**Chlamydomonas reinhardtii RPL4, Ribosomal protein L4**

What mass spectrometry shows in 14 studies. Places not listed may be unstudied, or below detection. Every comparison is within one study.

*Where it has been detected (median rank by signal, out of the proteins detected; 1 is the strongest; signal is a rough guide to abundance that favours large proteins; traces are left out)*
cultured cells — #61 of 1900 (10 studies, middle half 38 to 90)

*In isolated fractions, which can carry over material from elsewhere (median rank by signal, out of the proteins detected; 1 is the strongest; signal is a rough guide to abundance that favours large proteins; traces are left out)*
chloroplasts, low-density membrane — #43 of 210 (1 study)
cultured cells, extracellular vesicles — #200 of 1400 (1 study)
chloroplasts, thylakoid membranes — #110 of 380 (1 study)
cultured cells, culture medium — #170 of 690 (1 study)
cultured cells, thylakoid membranes — #360 of 1300 (1 study)